# Mitochondrial import receptor subunit TOM22 homolog (TOMM22), Homo sapiens (entries 1 to 243 of 974)

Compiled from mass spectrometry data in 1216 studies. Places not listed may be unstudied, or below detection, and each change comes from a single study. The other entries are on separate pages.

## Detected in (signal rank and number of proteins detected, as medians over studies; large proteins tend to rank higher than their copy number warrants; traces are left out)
- bile duct  #170 of 4600 (1 study)
- PSN1 cells  #240 of 8900 (1 study)
- jejunal enteroids  #210 of 6700 (1 study)
- KM12 cells  #290 of 6700 (1 study)
- HEK293 Flp-In cells  #350 of 8400 (1 study)
- HMC3 cells  #360 of 8100 (2 studies, 330 to 400)
- blastocyst  #320 of 5800 (1 study)
- OV231 cells  #390 of 7200 (1 study)
- NCI-H660 cells  #470 of 9500 (1 study)
- SK-N-BE(2)-C cells  #360 of 4700 (1 study)
- EGI-1 cells  #420 of 5800 (1 study)
- CD8+ CAR-T cells  #440 of 6400 (1 study)
- CD4+ T cells  #490 of 7700 (3 studies, 270 to 980)
- HSC-6 cells  #320 of 3200 (1 study)
- glioblastoma primary cells  #340 of 3200 (1 study)
- amniotic fluid cells  #320 of 2700 (1 study)
- colon cancer cells  #500 of 6100 (1 study)
- SK-MEL-239 cells  #440 of 4700 (1 study)
- telencephalic organoids  #490 of 5900 (1 study)
- jejunal mucosa  #520 of 6400 (1 study)
- cultured adipocytes  #510 of 6000 (1 study)
- germinal vesicle oocytes  #510 of 6000 (1 study)
- SCC-25 cells  #380 of 3300 (1 study)
- tonsil  #470 of 5000 (1 study)
- 1411H cells  #310 of 2100 (1 study)
- 2-cell embryo  #550 of 6100 (1 study)
- PEO1 cells  #580 of 6300 (1 study)
- ChiPS4 cells  #460 of 3900 (1 study)
- Huh7 cells (Homo sapiens with Dengue virus)  #320 of 1800 (1 study)
- glioblastoma stem cells  #410 of 2900 (2 studies, 200 to 610)
- Huh7 cells (Homo sapiens with Poliovirus)  #320 of 1800 (1 study)
- HMy2.C1R cells  #680 of 7700 (1 study)
- QH cells  #460 of 3500 (1 study)
- glioma stem cells  #650 of 7000 (3 studies, 390 to 1600)
- colorectal cancer organoids  #630 of 6200 (3 studies, 540 to 3800)
- Huh7 cells  #680 of 7000 (12 studies, middle half 470 to 2100)
- A2780 cells  #640 of 6100 (4 studies, 300 to 860)
- CD4+ CAR-T cells  #590 of 5100 (1 study)
- iPSC-derived neurons  #680 of 6800 (6 studies, 450 to 1200)
- endothelial colony forming cells  #760 of 8300 (1 study)
- pluripotent stem cells  #620 of 5600 (1 study)
- QBI-293 cells  #700 of 7000 (1 study)
- gingival epithelial cells  #290 of 1100 (1 study)
- jejunal enterocytes  #670 of 6200 (1 study)
- SW1463 cells  #800 of 8600 (1 study)
- AMO-1 cells  #640 of 5300 (1 study)
- RH36 cells  #580 of 4300 (1 study)
- H1975 cells  #490 of 3000 (1 study)
- OVCAR-3 cells  #780 of 7300 (3 studies, 560 to 1400)
- 22Rv1 cells  #650 of 5100 (9 studies, middle half 440 to 1000)
- Expi293F cells  #540 of 3400 (1 study)
- cardiac microtissue  #530 of 3300 (1 study)
- LUHMES cells  #630 of 4700 (2 studies, 410 to 860)
- Huh1 cells  #720 of 5900 (2 studies, 480 to 960)
- HL-60 cells  #640 of 4600 (6 studies, 480 to 1100)
- Huh7 cells (Homo sapiens with Zika virus)  #400 of 1800 (1 study)
- MelJuSo cells  #680 of 5000 (2 studies, 600 to 750)
- mobilized peripheral blood CD34+ cells  #870 of 8300 (1 study)
- H1299 cells  #820 of 7300 (3 studies, 670 to 1400)
- Flp-In 293 cells  #850 of 7700 (1 study)
- ERα-CALUX cells  #670 of 4700 (1 study)
- heart left ventricle  #730 of 5500 (3 studies, 710 to 2300)
- HCT-15 cells  #770 of 5900 (2 studies, 420 to 1100)
- skin organoid epidermis  #840 of 7100 (1 study)
- HEK293T cells (Homo sapiens with Severe acute respiratory syndrome coronavirus 2)  #730 of 5200 (1 study)
- iPSC-derived cardiomyocytes  #690 of 4600 (6 studies, 420 to 1200)
- iPSC-derived cardiomyocyte differentiation culture  #670 of 4400 (1 study)
- HepAD38 cells  #680 of 4400 (1 study)
- MKL-1 cells (Homo sapiens with Merkel cell polyomavirus)  #650 of 3900 (1 study)
- cardiac organoids  #770 of 5200 (2 studies, 650 to 890)
- OVCAR-8 cells  #850 of 6300 (2 studies, 760 to 940)
- naive pluripotent stem cells  #700 of 4300 (1 study)
- U-87 MG cells  #930 of 7400 (3 studies, 280 to 1400)
- prostate cancer cells  #730 of 4500 (4 studies, 320 to 4700)
- H1688 cells  #510 of 2200 (1 study)
- leukemic stem/progenitor cells  #970 of 7800 (1 study)
- patient-derived tumoroids  #900 of 6600 (1 study)
- OV81.2 cells  #950 of 7200 (1 study)
- BT40 cells  #770 of 4600 (1 study)
- kidney organoids  #670 of 3500 (1 study)
- CuFi-5 cells  #700 of 3700 (1 study)
- SK-HEP-1 cells  #700 of 3600 (1 study)
- OE19 cells  #670 of 3200 (1 study)
- HEK293A cells  #780 of 4400 (1 study)
- H460 cells  #650 of 3000 (1 study)
- 143B cells  #800 of 4500 (1 study)
- brain endothelial cells  #1100 of 8500 (1 study)
- RERF-LC-KJ cells  #690 of 3300 (1 study)
- Huh7 xenograft tumor (Homo sapiens with Mus musculus)  #800 of 4400 (1 study)
- LM3 cells  #880 of 5300 (1 study)
- peripheral blood AML blasts  #900 of 5500 (1 study)
- HEL cells  #900 of 5500 (1 study)
- cultured cancer cells  #1100 of 8300 (1 study)
- OPM-2 cells  #1100 of 8100 (1 study)
- IMR-32 cells  #700 of 3200 (1 study)
- WaGa cells (Homo sapiens with Merkel cell polyomavirus)  #810 of 4200 (1 study)
- A375R cells  #940 of 5600 (1 study)
- BT12 cells  #610 of 2400 (1 study)
- liver endothelial cells  #1200 of 8400 (1 study)
- AGS cells  #920 of 5300 (3 studies, 720 to 1200)
- SUP-T1 cells  #660 of 2700 (2 studies, 380 to 940)
- blood outgrowth endothelial cells  #1200 of 8300 (1 study)
- RPMI-8226 cells  #890 of 4900 (3 studies, 830 to 2000)
- HEK293 cells  #950 of 5500 (49 studies, middle half 610 to 1500)
- epidermis of skin equivalent  #770 of 3700 (1 study)
- Huh-7 Lunet cells  #670 of 2700 (1 study)
- hepatocyte-like cells  #740 of 3300 (1 study)
- HEK293T cells  #940 of 5300 (41 studies, middle half 590 to 1800)
- C3A cells  #760 of 3400 (1 study)
- AC16 cells  #1000 of 6500 (2 studies, 760 to 1300)
- cardiac endothelial cells  #1200 of 8400 (1 study)
- BEAS-2B cells  #930 of 5100 (2 studies, 760 to 1100)
- acute myeloid leukemia cells  #850 of 4300 (1 study)
- THP-1 cells (Homo sapiens with Semliki Forest virus)  #910 of 4900 (1 study)
- HT-1080 cells  #930 of 5000 (5 studies, 600 to 2200)
- ABC-1 cells  #760 of 3300 (1 study)
- NT2 cells  #1000 of 6100 (2 studies, 920 to 1100)
- MOLM-13 cells  #920 of 4800 (4 studies, 470 to 1900)
- Merkel cell carcinoma xenograft tumor (Homo sapiens with Mus musculus)  #1400 of 11000 (1 study)
- mammary xenograft tumor (Homo sapiens with Mus musculus)  #1200 of 8100 (1 study)
- PeTa cells  #800 of 3700 (1 study)
- HCT116 cells  #930 of 4900 (33 studies, middle half 610 to 1200)
- H1944 cells  #690 of 2700 (1 study)
- lung adenocarcinoma cells  #1100 of 7100 (2 studies, 910 to 1300)
- HepG2 cells  #1100 of 6200 (19 studies, middle half 490 to 1300)
- aortic endothelial cells  #1200 of 8600 (1 study)
- A375 cells  #1000 of 5900 (14 studies, middle half 790 to 1800)
- neuroblastoma cells  #540 of 1600 (3 studies, 380 to 2100)
- MUTZ-3 cells  #890 of 4200 (1 study)
- RD cells  #1200 of 7700 (2 studies, 930 to 1500)
- OE33 cells  #940 of 4600 (2 studies, 500 to 1400)
- lung endothelial cells  #1300 of 8500 (1 study)
- kidney endothelial cells  #1300 of 8500 (1 study)
- right atrial appendage  #870 of 3900 (1 study)
- Panc-1 cells  #1100 of 5600 (8 studies, middle half 950 to 1400)
- skeletal muscle myotubes  #820 of 3400 (2 studies, 370 to 1300)
- SK-BR-3 cells  #1100 of 5600 (3 studies, 300 to 1800)
- LP-1 cells  #1300 of 8100 (1 study)
- SK-N-BE(2) cells  #1200 of 6600 (2 studies, 890 to 1400)
- MIA PaCa-2 cells  #1000 of 5100 (11 studies, middle half 780 to 1600)
- tumor pericytes  #1100 of 5600 (1 study)
- VL-17A cells  #1100 of 6100 (1 study)
- HFFF-TERT fibroblasts (Homo sapiens with human cytomegalovirus)  #1100 of 5800 (1 study)
- JHOC-5 cells  #1000 of 5100 (1 study)
- U2OS cells  #1100 of 5400 (17 studies, middle half 850 to 2000)
- dental pulp stem cells  #970 of 4400 (1 study)
- BT-474 cells  #1300 of 7700 (2 studies)
- melanoma tumor  #770 of 2700 (1 study)
- induced pluripotent stem cells  #1300 of 7300 (18 studies, middle half 1000 to 2400)
- D283 Med cells  #1400 of 9600 (1 study)
- CD8+ T cells  #780 of 2800 (2 studies, 530 to 1000)
- H4 neuroglioma cells  #880 of 3500 (1 study)
- duodenum  #520 of 1200 (1 study)
- K562 cells  #1200 of 6100 (18 studies, middle half 650 to 2000)
- T-REx-293 cells  #1300 of 7100 (2 studies, 470 to 2100)
- KURAMOCHI cells  #1100 of 5100 (1 study)
- SKOV3-IP1 cells  #1200 of 6300 (1 study)
- SW1990 cells  #1300 of 7000 (1 study)
- HAP1 cells  #1200 of 6700 (10 studies, middle half 900 to 2100)
- AML cells  #1100 of 5700 (3 studies, 860 to 1200)
- IGROV1 cells  #1100 of 5200 (1 study)
- Jurkat cells  #1200 of 6500 (15 studies, middle half 910 to 2800)
- WM-266-4 cells  #760 of 2500 (1 study)
- LNCaP cells  #1200 of 6000 (7 studies, 460 to 2500)
- peripheral blood leukemia cells  #1200 of 5600 (3 studies, 1100 to 1200)
- RMG-1 cells  #780 of 2500 (1 study)
- low-grade serous ovarian cancer cells  #900 of 3400 (1 study)
- HUVEC-CS cells  #1200 of 5900 (1 study)
- LS174T cells  #1100 of 4700 (2 studies, 970 to 1200)
- OCI-AML3 cells  #1000 of 4300 (3 studies, 970 to 2000)
- tumor-associated macrophages  #1100 of 4700 (2 studies, 560 to 1600)
- umbilical vein endothelial cells  #1200 of 5600 (4 studies, 630 to 1900)
- myotubes  #960 of 3700 (2 studies, 800 to 1100)
- pancreatic cancer cell lines  #940 of 3500 (1 study)
- embryonic stem cells  #1300 of 7100 (6 studies, 450 to 4100)
- NCI-H1650 cells  #930 of 3300 (1 study)
- gastric cancer cell lines  #1400 of 7500 (1 study)
- trophectoderm stem cells  #890 of 3000 (1 study)
- PNT1A cells  #1200 of 5300 (1 study)
- Ewing sarcoma cells  #1400 of 7300 (1 study)
- Flp-In T-REx 293 cells  #1500 of 8300 (1 study)
- double-positive cells  #1200 of 5800 (1 study)
- MCF10A cells  #950 of 3400 (11 studies, middle half 660 to 1000)
- N/TERT-1 keratinocytes  #1400 of 6900 (1 study)
- organotypic epidermis  #1300 of 6700 (1 study)
- 451Lu cells  #1000 of 4000 (1 study)
- LN-18 cells  #790 of 2300 (1 study)
- pancreatic cancer cells  #1300 of 6300 (3 studies, 1200 to 2200)
- cerebral organoids  #1300 of 6100 (7 studies, 630 to 4000)
- HCC1937 cells  #1100 of 4100 (1 study)
- left ventricle myocardium  #870 of 2700 (2 studies, 630 to 1100)
- PC-3 cells  #1300 of 6400 (9 studies, middle half 1100 to 1700)
- NB1 cells  #1500 of 8300 (2 studies, 1500 to 1600)
- bone marrow stromal stem cells  #1000 of 3700 (1 study)
- monocyte-derived macrophages  #1300 of 5700 (7 studies, 510 to 2600)
- MDA-MB-415 cells  #1100 of 4000 (1 study)
- DLD-1 cells  #1100 of 4200 (8 studies, middle half 850 to 1300)
- SW480 cells  #1400 of 6500 (9 studies, middle half 790 to 1700)
- MDA-MB-468 cells  #1300 of 5600 (5 studies, 750 to 2600)
- kidney tubulointerstitium  #1400 of 6800 (1 study)
- induced neurons  #1300 of 6200 (5 studies, 1300 to 3700)
- H4 cells  #1200 of 5100 (1 study)
- HK-2 cells  #1200 of 4600 (2 studies, 430 to 1900)
- adipose-derived stem cells  #960 of 3100 (1 study)
- hematopoietic stem cells  #1000 of 3500 (1 study)
- interventricular septum  #1300 of 5400 (1 study)
- iPSC-derived dopaminergic neurons  #1600 of 8800 (1 study)
- proximal tubular epithelial cells  #1400 of 6400 (1 study)
- A549 cells (Homo sapiens with Influenza B virus)  #1300 of 5300 (1 study)
- C1R cells  #820 of 2200 (1 study)
- neurons  #1300 of 5800 (1 study)
- imBMEP-A cells  #1000 of 3500 (1 study)
- rectal cancer  #1100 of 4000 (1 study)
- RKO cells  #1400 of 5900 (7 studies, 1100 to 2800)
- iPSC-derived cardiac cells  #1500 of 6800 (1 study)
- myospheres  #880 of 2500 (1 study)
- ovarian tumor  #1500 of 7300 (3 studies, 1300 to 2100)
- HPB-ALL cells  #1000 of 3200 (1 study)
- MV4-11 cells  #1400 of 6300 (6 studies, 820 to 2200)
- MDA-MB-231-LM2 cells  #1300 of 5600 (1 study)
- T47D cells  #1100 of 3800 (7 studies, 670 to 4500)
- iPSC-derived astrocytes  #1500 of 6800 (3 studies, 760 to 1600)
- KARPAS-45 cells  #1000 of 3400 (1 study)
- THP-1 cells  #1200 of 4400 (17 studies, middle half 850 to 1500)
- OECM-1 cells  #1500 of 6700 (1 study)
- neural stem cells  #1700 of 8400 (2 studies, 540 to 2800)
- HT-29 cells  #1600 of 7500 (5 studies, 480 to 1800)
- KG-1a cells  #1400 of 6000 (1 study)
- Hs 578T cells  #1400 of 5800 (1 study)
- CD34+ bone marrow cells  #1200 of 4100 (1 study)
- HBEC3-KT cells  #1200 of 4600 (1 study)
- craniopharyngioma  #1100 of 3600 (1 study)
- A673 cells  #1400 of 5900 (2 studies, 860 to 2000)
- glioblastoma cells  #1500 of 6400 (5 studies, 850 to 4600)
- Caki-2 cells  #1100 of 3300 (1 study)
- adrenal gland  #1500 of 6300 (3 studies, 1400 to 2400)
- KG-1 cells  #1400 of 6000 (1 study)
- primary hepatocytes  #1400 of 5400 (2 studies, 1300 to 1500)
- PLB-985 cells  #1400 of 5900 (1 study)
- HEK293T cells (Homo sapiens with Human immunodeficiency virus 1)  #560 of 880 (1 study)
- granulosa cells  #1100 of 3400 (3 studies, 860 to 1300)
- Caco-2 cells  #1300 of 4900 (6 studies, 650 to 4600)
- WM239A cells  #1600 of 7200 (1 study)